== Txnrd2, Thioredoxin reductase 2, mitochondrial in Mus musculus ==

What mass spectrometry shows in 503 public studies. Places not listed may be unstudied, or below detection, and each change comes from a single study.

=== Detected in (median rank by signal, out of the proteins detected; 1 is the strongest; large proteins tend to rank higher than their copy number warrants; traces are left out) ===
• cardiomyocytes	rank 530 of 5500 (3 studies, 430 to 1500)
• brown adipose tissue	rank 560 of 3800 (12 studies, middle half 400 to 760)
• heart infarct border zone	rank 510 of 2900 (1 study)
• bone marrow	rank 980 of 6200 (3 studies, 870 to 2600)
• heart	rank 770 of 3600 (33 studies, middle half 580 to 970)
• immortalized macrophages	rank 940 of 4900 (1 study)
• left ventricle	rank 960 of 4700 (6 studies, 430 to 2100)
• right ventricle	rank 990 of 4800 (4 studies, 480 to 2100)
• heart left ventricle	rank 740 of 2500 (6 studies, 380 to 1300)
• hepatocytes	rank 1000 of 4900 (4 studies, 520 to 1600)
• left atrium	rank 1100 of 5300 (2 studies, 1000 to 1300)
• skeletal muscle fibers	rank 700 of 1800 (1 study)
• Th17 cells	rank 1300 of 6000 (1 study)
• right atrium	rank 1200 of 5500 (2 studies, 960 to 1500)
• hippocampal CA pyramidal cell layer	rank 1000 of 3800 (1 study)
• sperm	rank 1100 of 4200 (3 studies, 950 to 1800)
• N9 microglia	rank 1400 of 6300 (1 study)
• liver	rank 1200 of 4800 (84 studies, middle half 960 to 1600)
• adipose tissue	rank 1400 of 6500 (1 study)
• visceral adipose tissue	rank 1400 of 6300 (2 studies, 1300 to 1500)
• diaphragm	rank 1400 of 6100 (1 study)
• subcutaneous adipose tissue	rank 1400 of 6200 (2 studies, 1300 to 1600)
• IMG microglial cells	rank 1700 of 7700 (2 studies, 1500 to 1800)
• type II pneumocytes	rank 760 of 1600 (1 study)
• splenic red pulp macrophages	rank 1500 of 6400 (1 study)
• cortical GFP-negative cells	rank 1300 of 4700 (1 study)
• dentate gyrus granule cell layer	rank 1200 of 3700 (1 study)
• ovary	rank 1700 of 6900 (2 studies, 1100 to 2200)
• nucleus accumbens	rank 1500 of 5400 (1 study)
• reprogrammed hepatocytes	rank 1300 of 3800 (1 study)
• MIN6 cells	rank 1900 of 8300 (1 study)
• quadriceps muscle	rank 1400 of 4200 (2 studies, 780 to 1900)
• gonadal white adipocytes	rank 1900 of 7600 (1 study)
• gastrocnemius muscle	rank 1200 of 3100 (6 studies, 700 to 1900)
• reticulocytes	rank 950 of 2000 (1 study)
• epididymal white adipose tissue	rank 1600 of 5500 (4 studies, 1000 to 2600)
• cortical cultures (Mus musculus with Human alphaherpesvirus 1)	rank 1400 of 4100 (1 study)
• kidney	rank 1500 of 4500 (23 studies, middle half 1100 to 1700)
• primary hepatocytes	rank 1600 of 4900 (2 studies, 1400 to 1800)
• kidney cortex	rank 940 of 1700 (1 study)
• cortical astrocytes	rank 1900 of 6500 (1 study)
• olfactory bulb	rank 1400 of 3600 (1 study)
• cortical cultures	rank 1600 of 4200 (1 study)
• colon epithelium (Mus musculus with Citrobacter rodentium)	rank 2000 of 6300 (1 study)
• spleen	rank 2000 of 6300 (12 studies, middle half 1800 to 2200)
• spermatogonia	rank 1900 of 5900 (2 studies, 1600 to 2200)
• liver-recruited macrophages	rank 1700 of 4600 (1 study)
• NSC-34 cells	rank 2000 of 6300 (1 study)
• peritoneal mast cells	rank 1800 of 4700 (1 study)
• skeletal muscle	rank 1500 of 3300 (9 studies, middle half 1400 to 1800)
• soleus muscle	rank 1800 of 4800 (5 studies, 1400 to 2300)
• liver sinusoidal endothelial cells	rank 2100 of 6500 (1 study)
• small intestine	rank 2200 of 6900 (1 study)
• lung adenocarcinoma cells	rank 2000 of 5500 (1 study)
• blood myeloid cells	rank 2100 of 6000 (1 study)
• intestine	rank 1800 of 4500 (3 studies, 710 to 2700)
• macrophages	rank 2000 of 5500 (2 studies, 2000 to 2100)
• muscle-tendon junction	rank 1600 of 3400 (1 study)
• ventral tegmental area	rank 1600 of 3200 (1 study)
• prefrontal cortex	rank 2100 of 5600 (4 studies, 1900 to 2600)
• colon epithelial cells	rank 2100 of 5800 (4 studies, 1700 to 3000)
• thoracic aorta	rank 2500 of 7900 (1 study)
• cortex	rank 2100 of 5400 (2 studies, 2000 to 2100)
• spermatocytes	rank 2400 of 7000 (1 study)
• hypothalamus	rank 2300 of 6300 (5 studies, 1500 to 3100)
• preosteoclasts	rank 2100 of 5600 (1 study)
• jejunum	rank 2500 of 7600 (2 studies, 1200 to 3800)
• peritoneal exudate cells	rank 2000 of 4700 (1 study)
• CLU177 cells	rank 1900 of 4100 (1 study)
• brain	rank 2200 of 5800 (33 studies, middle half 1600 to 2700)
• tibialis anterior muscle	rank 1300 of 2000 (3 studies, 1100 to 1600)
• peritoneal macrophages	rank 2400 of 6800 (1 study)
• alveolar type 2 cells	rank 1800 of 3700 (1 study)
• dorsal root ganglion	rank 2600 of 7900 (3 studies, 2300 to 2700)
• pancreas	rank 2600 of 7400 (2 studies, 2400 to 2800)
• muscle	rank 1800 of 3500 (1 study)
• tendon	rank 1800 of 3600 (1 study)
• lung	rank 2300 of 5700 (12 studies, middle half 2000 to 2600)
• triceps brachii muscle	rank 1300 of 2000 (1 study)
• mIMCD-3 cells	rank 2100 of 4700 (1 study)
• activated B cells	rank 2700 of 7800 (2 studies, 2000 to 3400)
• mesangial cells	rank 1800 of 3500 (1 study)
• Hoxb8-derived macrophages	rank 2200 of 5100 (2 studies, 2200 to 2300)
• pancreatic islets	rank 2600 of 7200 (4 studies, 1500 to 3500)
• colon	rank 2700 of 7500 (5 studies, 1100 to 4000)
• spleen B cells	rank 2400 of 5900 (2 studies)
• bone marrow-derived macrophages	rank 2500 of 6200 (7 studies, 1700 to 3900)
• glomerulus	rank 2500 of 6100 (3 studies, 2000 to 3900)
• small intestine epithelium	rank 2200 of 4900 (1 study)
• aorta	rank 2100 of 4400 (3 studies, 1400 to 3000)
• RAW264.7 cells	rank 2300 of 5300 (3 studies, 2000 to 3000)
• hepatoma cells	rank 2900 of 8600 (1 study)
• lung neutrophils	rank 2000 of 3800 (1 study)
• astrocytes	rank 2700 of 6800 (2 studies, 2400 to 2900)
• natural killer cells	rank 2200 of 4600 (1 study)
• cultured microglia	rank 2700 of 7000 (1 study)
• retina	rank 2400 of 5300 (6 studies, 1900 to 3500)
• blood plasma	rank 1600 of 2400 (1 study)
• immortalized bone marrow-derived macrophages	rank 2100 of 4300 (4 studies, 350 to 3100)
• neuroblastoma tumor	rank 3000 of 8200 (2 studies, 2400 to 3500)
• mini-oocytes	rank 2500 of 6000 (1 study)
• embryonic stem cells	rank 2800 of 7200 (3 studies, 1400 to 5000)
• hippocampal neurons	rank 2800 of 7300 (2 studies, 2300 to 3300)
• testis	rank 3000 of 8400 (5 studies, 2300 to 5400)
• cerebral cortex	rank 2300 of 5000 (11 studies, middle half 1900 to 2700)
• B cells	rank 2600 of 6000 (3 studies, 1500 to 3600)
• marginal zone B cells	rank 2300 of 4900 (1 study)
• intestinal epithelial cells	rank 2800 of 7300 (1 study)
• splenic marginal zone B cells	rank 2300 of 4900 (1 study)
• rectus femoris muscle	rank 1700 of 2700 (1 study)
• striatum	rank 2500 of 5400 (6 studies, 1700 to 3400)
• submandibular gland	rank 2100 of 3900 (1 study)
• microglia	rank 2700 of 6100 (8 studies, middle half 1900 to 2900)
• naive CD8+ T cells	rank 2200 of 4300 (1 study)
• lineage-negative bone marrow cells	rank 2200 of 4000 (1 study)
• kidney tubules	rank 2700 of 6100 (2 studies, 2200 to 3100)
• sublingual gland	rank 2100 of 3900 (1 study)
• hippocampus	rank 2400 of 4700 (28 studies, middle half 1900 to 2800)
• gastric epithelial cells	rank 2300 of 4400 (1 study)
• subcutaneous white adipose tissue	rank 2900 of 6900 (2 studies, 2700 to 3100)
• lung tumor	rank 2600 of 5500 (1 study)
• primary neurons	rank 3400 of 9200 (1 study)
• cecum	rank 2300 of 4200 (1 study)
• round spermatids	rank 3000 of 7000 (1 study)
• activated splenocytes	rank 2600 of 5000 (1 study)
• Ba/F3 cells	rank 2600 of 4900 (1 study)
• LM3 cells	rank 2800 of 5800 (1 study)
• cortical neurons	rank 3100 of 6900 (3 studies, 2000 to 3900)
• blood progenitor cells	rank 3400 of 8300 (1 study)
• brainstem	rank 2200 of 3300 (1 study)
• activated CD4+ T cells	rank 2600 of 4600 (2 studies)
• Th2 cells	rank 3200 of 7200 (2 studies, 2700 to 3800)
• forebrain excitatory neurons	rank 2600 of 4700 (1 study)
• CD4+ T cells	rank 3200 of 7100 (6 studies, 900 to 3600)
• stomach	rank 3500 of 8000 (2 studies, 1600 to 5300)
• muscle stem cells	rank 3000 of 5800 (2 studies, 2900 to 3000)
• cultured hippocampal neurons	rank 2600 of 4400 (1 study)
• AML cells	rank 2900 of 5600 (1 study)
• intestinal crypts	rank 2500 of 4100 (1 study)
• preCFU-E bone marrow progenitors	rank 2600 of 4400 (1 study)
• blood basophils	rank 2400 of 3700 (1 study)
• calvaria	rank 2600 of 4600 (1 study)
• cancer-associated fibroblasts	rank 2900 of 5500 (1 study)
• bone marrow inflammatory monocytes	rank 3200 of 6700 (1 study)
• brain endothelial cells	rank 2800 of 4900 (4 studies, 1900 to 3300)
• mixed forebrain culture	rank 2300 of 3300 (1 study)
• cerebellum	rank 3100 of 6000 (5 studies, 2000 to 4200)
• Hoxb8 progenitor cells	rank 2800 of 4800 (1 study)
• spinal cord	rank 2400 of 3500 (3 studies, 2100 to 2400)
• NIH-3T3 cells	rank 3300 of 6800 (3 studies, 2100 to 4400)
• spinal cord stem cell cultures	rank 2800 of 4900 (1 study)
• frontal cortex	rank 2700 of 4200 (1 study)
• proximal colon	rank 3100 of 5900 (1 study)
• ML-1 cells	rank 3400 of 7000 (1 study)
• podocytes	rank 3000 of 5500 (2 studies, 1700 to 4400)
• CD8+ T cells	rank 3500 of 7100 (6 studies, 1600 to 4100)
• sciatic nerve	rank 3400 of 6700 (4 studies, 2600 to 3800)
• BV-2 cells	rank 3300 of 6200 (3 studies, 2700 to 3600)
• forearm bone	rank 3300 of 6400 (1 study)
• glomerular endothelial cells	rank 2700 of 4000 (1 study)
• hematopoietic progenitor cells	rank 3400 of 6600 (1 study)
• preMegE bone marrow progenitors	rank 2800 of 4200 (1 study)
• ileum	rank 3400 of 6100 (1 study)
• MH22a cells	rank 3500 of 6300 (1 study)
• glomeruli	rank 4300 of 9700 (1 study)
• cytotoxic T cells	rank 3600 of 6800 (3 studies, 3300 to 3700)
• embryonic cerebral cortex	rank 3400 of 6200 (2 studies, 2300 to 4600)
• distal colon	rank 3400 of 6000 (1 study)
• cardiac outflow tract	rank 3500 of 6200 (1 study)
• γδT17 cells	rank 3500 of 6100 (1 study)
• Neuro-2a cells	rank 3900 of 7200 (2 studies, 2800 to 5000)
• embryonic fibroblasts	rank 3900 of 7300 (6 studies, 2700 to 4700)
• T cells	rank 3400 of 5700 (2 studies, 2400 to 4500)
• femur	rank 3600 of 6200 (1 study)
• BMA3.1A7 cells	rank 3400 of 5500 (1 study)
• lymph node T cells	rank 3900 of 7000 (1 study)
• pelvis	rank 3600 of 6100 (1 study)
• LLC cells	rank 3500 of 5500 (1 study)
• forebrain	rank 4100 of 7600 (1 study)
• cortical neurons (Mus musculus with West Nile virus)	rank 3400 of 4800 (1 study)
• thalamus	rank 4600 of 8800 (1 study)
• neural retina	rank 3900 of 6200 (2 studies, 3000 to 4800)
• J774A.1 cells	rank 3900 of 5900 (1 study)
• small cell lung cancer cells	rank 3900 of 5700 (1 study)
• lung fibroblasts	rank 4500 of 7100 (1 study)
• spinal cord macrophages	rank 4900 of 8400 (1 study)
• posterior presomitic mesoderm	rank 4700 of 7400 (1 study)
• gonadal adipose tissue	rank 4400 of 6400 (1 study)
• anterior presomitic mesoderm	rank 4800 of 7500 (1 study)
• somites	rank 4900 of 7500 (1 study)
• embryo head	rank 4900 of 7400 (1 study)
• kidney glomerulus	rank 5400 of 8800 (1 study)
• C2C12 cells	rank 4900 of 7200 (1 study)
• pancreatic cancer cells	rank 4900 of 7100 (1 study)

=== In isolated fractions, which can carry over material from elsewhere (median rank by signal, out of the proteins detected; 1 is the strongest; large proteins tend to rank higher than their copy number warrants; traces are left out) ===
• kidney, mitochondria	rank 280 of 1600 (1 study)
• heart left ventricle, soluble fraction	rank 450 of 3800 (1 study)
• heart, mitochondria	rank 270 of 1300 (6 studies, 200 to 390)
• skeletal muscle, mitochondria	rank 240 of 1000 (1 study)
• brown adipose tissue, mitochondria	rank 310 of 1100 (7 studies, 180 to 340)
• brain, mitochondria	rank 570 of 3100 (1 study)
• primary hepatocytes, insoluble fraction	rank 480 of 2200 (1 study)
• liver, mitochondria	rank 460 of 1900 (4 studies, 270 to 580)
• heart, membranes	rank 750 of 4900 (1 study)
• liver, cytoplasm	rank 940 of 6600 (1 study)
• primary hepatocytes, culture medium	rank 670 of 2900 (1 study)
• gonadal white adipocytes, culture medium	rank 1400 of 6900 (1 study)
• cerebral cortex, synaptosomes	rank 1800 of 8100 (1 study)
• hippocampus, synaptosomes	rank 1800 of 8100 (1 study)
• bone marrow, membranes	rank 2000 of 8500 (1 study)
• kidney, nuclear extract	rank 2100 of 7200 (1 study)
• striatum, synaptosomes	rank 2200 of 7800 (1 study)
• brain microvessels, microvascular fragments	rank 2600 of 9100 (1 study)

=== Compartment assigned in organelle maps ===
• mitochondrion	cortical neurons, RAW264.7 cells

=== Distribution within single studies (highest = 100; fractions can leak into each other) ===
• left ventricle 100, right ventricle 92, right atrium 29, left atrium 24
• podocytes 100, mesangial cells 81, glomerular endothelial cells 37
• kidney 100, lung 40, spleen 11
• heart 100, spleen 88, bone marrow 75, skeletal muscle 38, down to large intestine 12
• dorsal spinal cord 100, dorsal root ganglion 86, sciatic nerve 53, paw skin 15
• fractions of 4T1 cells: motile vesicles 100, blebbisomes 8, 2800 g pellet 8, small extracellular vesicles 2, down to large extracellular vesicles 2

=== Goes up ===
• trametinib plus nintedanib (7 days) vs untreated — secreted proteins in concentrated culture supernatant of mouse 9091 pancreatic cancer cells — quantified only in 9091 day 7 (n=3)
• mTOR inhibitor (5 days) vs normal E4.5 — single pre-implantation mouse embryos — 1.6x (n=4)
• 4 weeks vs 1 week of age — brain of C57BL/6J mice — 1.6x (n=9)
• Acly shRNA knockdown vs control — mouse C3H10T1/2 cells — 1.6x (n=3)
• Cstb knockout vs wild type — cerebellar synaptosomes of postnatal day 14 mice — 1.6x (n=5)
• Clpp knockout plus Lonp1 knockdown vs control — immortalized mouse embryonic fibroblasts — quantified only in CLPP KO + LONP1 KD (n=3)
• Lonp1 siRNA knockdown vs non-targeting siRNA, both in Clpp knockout cells — immortalized mouse embryonic fibroblasts — quantified only in CLPP KO + LONP1 KD (n=3)
• COX10 knockout vs wild type — gastrocnemius muscle of adult male mice — 1.8x (n=3)
• 72 h vs 0 h — mouse embryonic stem cell-derived gastruloids — quantified only in 72 h (n=3)
• 96 h vs 0 h — mouse embryonic stem cell-derived gastruloids — quantified only in 96 h (n=3)
• Ssbp1 knockout vs control — ultrapure mitochondria isolated from hearts of 17-week-old mice — 1.7x (n=5)
• high-fat diet-induced obesity vs chow-fed control — inguinal white adipose tissue of adult male C57BL/6J mice — 2.4x (n=5)
• 4 weeks vs 1 week of age — kidney of C57BL/6J mice — 2.4x (n=10)
• NPLC0393 vs no NPLC0393, both with CCl4 — liver of male C57BL/6 mice — 1.3x (n=3)
• IMT vs vehicle, both on a chow diet — liver tissue of adult male C57BL/6N mice on a chow diet — 1.6x (n=3)
• IMT vs vehicle, both on a high-fat diet — liver tissue of adult male C57BL/6N mice on a high-fat diet — 1.6x (n=3)
• IMT vs vehicle, both on a chow diet — ultrapure mitochondria isolated from liver of adult male C57BL/6N mice on a chow diet — 1.6x (n=3)
• IgE and IL-4 vs untreated — cultured primary mouse mast cells — 1.6x (n=4)
• 4F mini-oocytes (day 21) vs in vivo fully grown oocytes — oocyte-like cells (mini-oocytes) induced in culture from mouse embryonic stem cells vs fully grown oocytes collected from ovaries of mice — 4.4x (n=3)
• 8F mini-oocytes (day 21) vs in vivo fully grown oocytes — oocyte-like cells (mini-oocytes) induced in culture from mouse embryonic stem cells vs fully grown oocytes collected from ovaries of mice — 2.7x (n=3)
• cycloheximide vs control — mouse NIH/3T3 fibroblasts — 1.8x (n=4)
• 24 h 2D culture of primary hepatocytes vs whole liver — primary hepatocytes isolated from liver of adult male C57BL/6NTac mice and 2D-cultured vs liver of adult male C57BL/6NTac mice — 3.6x (n=8)
• zileuton vs vehicle gel, both with imiquimod — back skin of adult mice — 1.7x (n=6)
• cold (5 °C) vs thermoneutral (30 °C), 3 weeks — subcutaneous white adipose tissue of male C57BL/6J mice — 3.5x (n=5)
• 5% protein vs 20% protein diet, both high-carbohydrate, wild type — white adipose tissue of mice — 2.6x (n=4)

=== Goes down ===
• L-carnitine vs none, both under mTOR inhibitor for 2 days — single pre-implantation mouse embryos — 1.8x (n=5)
• aged vs postnatal day 25 — brain of mice — 3.9x (n=3)
• wild-type C. rodentium-attached cells (6 dpi) vs uninfected — EpCAM+ colonic epithelial cells sorted from distal colon of C57BL/6 mice — 1.9x (n=3)
• CRM12 C. rodentium-attached cells (6 dpi) vs uninfected — EpCAM+ colonic epithelial cells sorted from distal colon of C57BL/6 mice — 1.5x (n=3)
• day 3 vs day 0 of reprogramming, CYLD-deficient — mouse embryonic fibroblasts and early iPSC colonies during reprogramming with Yamanaka factors — 1.8x (n=3)
• medium from Atg7 knockout adipocytes vs medium from wild type adipocytes, both on high-fat diet — medium conditioned for 24 h by gonadal white adipose tissue adipocytes from high-fat-diet-fed mice — 1.7x (n=4)
• LPS (6 h) vs untreated — immortalized mouse macrophages (wild type) — 2.3x (n=3)
• LPS (24 h) vs untreated — immortalized mouse macrophages (wild type) — 2.4x (n=3)
• LPS (6 h) vs untreated, in MARCKS knockout cells — immortalized mouse macrophages with CRISPR MARCKS knockout — 2.9x (n=3)
• LPS (24 h) vs untreated, in MARCKS knockout cells — immortalized mouse macrophages with CRISPR MARCKS knockout — 2.3x (n=3)
• unilateral ureteral obstruction vs sham operation — kidney of adult mice — 23x (n=5)
• hepatocyte Tsc1 knockout vs wild type — livers of adult female mice after 24 h fasting — 1.4x (n=4)
• hepatocyte Tsc1 knockout with RagA GTP vs wild type — livers of adult female mice after 24 h fasting — 1.5x (n=4)
• hepatocyte-specific Atg7 knockout vs control — cytoplasmic fraction of livers from 3-month-old C57BL/6 mice — 2.7x
• hepatocyte Atg7 knockout with p62 S351A vs control — cytoplasmic fraction of livers from 3-month-old C57BL/6 mice — 2.6x
• Pkp2 conditional knockout vs control — right ventricle of mice — 1.4x (n=5)
• 4 weeks vs 1 week of age — spleen of C57BL/6J mice — 1.6x (n=10)
• glutamatergic neuron-specific Fbxo7 knockout vs wild type — synaptic membrane fraction from striatum of mice — 1.9x (n=3)
• HDAC1 knockout vs wild type, under classical Th2 polarisation — in vitro polarised CD4+ T cells from spleen and lymph nodes of mice — 1.3x (n=4)
• HDAC1 knockout vs wild type, under pathogenic Th2 polarisation — in vitro polarised CD4+ T cells from spleen and lymph nodes of mice — 1.3x (n=3)

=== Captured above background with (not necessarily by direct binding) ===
• SSBP1 antibody vs PABPC1 antibody — antibody-guided proximity-labeling pull-downs from mouse RAW264.7 macrophage cells — 2.8x (n=3)

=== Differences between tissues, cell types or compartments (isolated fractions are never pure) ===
• MoVes vs small EVs — extracellular vesicles from mouse 4T1 breast cancer cells — 67x higher (n=3)
• MoVes vs large EVs — extracellular vesicles from mouse 4T1 breast cancer cells — 56x higher (n=3)
• brain capillary fraction vs whole brain lysate — Mus musculus — 1.6x lower (n=4)
• GFP-positive interneurons vs GFP-negative cells, both sham — Mus musculus — 2.5x higher (n=6)
• heart vs brown adipose tissue — Mus musculus mitochondria — 1.6x lower (n=5)
• kidney vs brain — Mus musculus — 1.4x higher (n=2)
• left atrium vs left ventricle — heart tissue of mice — 4x lower (n=3)
• lobule layer 8 vs lobule layer 1 — hepatocytes sorted by CD73 and E-cadherin from mouse liver — 1.5x higher (n=5)
• liver vs brain — Mus musculus — 1.7x higher (n=2)
• liver vs brain — Mus musculus — 1.6x higher (n=2)
• lung vs kidney — Mus musculus — 2.7x lower (n=3)
• lung vs liver, ZT10 — Mus musculus nuclear extract — 2.9x lower (n=3)
• mesangial cells vs endothelial cells — Mus musculus — 2.1x higher (n=5)
• podocytes vs endothelial cells — Mus musculus — 2.6x higher (n=5)
• right atrium vs right ventricle — heart tissue of mice — 3.1x lower (n=3)